## PF3D7_1372000 – Plasmodium RESA N-terminal domain-containing protein, Plasmodium falciparum [C0H5M7]

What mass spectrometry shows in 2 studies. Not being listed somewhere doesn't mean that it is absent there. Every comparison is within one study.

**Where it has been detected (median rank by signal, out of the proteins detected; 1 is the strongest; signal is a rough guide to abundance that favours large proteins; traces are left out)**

gametocytes; no. 1200 of 4300 (1 study)
cultured cells; no. 2300 of 4200 (1 study)
asexual blood stage (Plasmodium falciparum with Homo sapiens); no. 3600 of 5900 (1 study)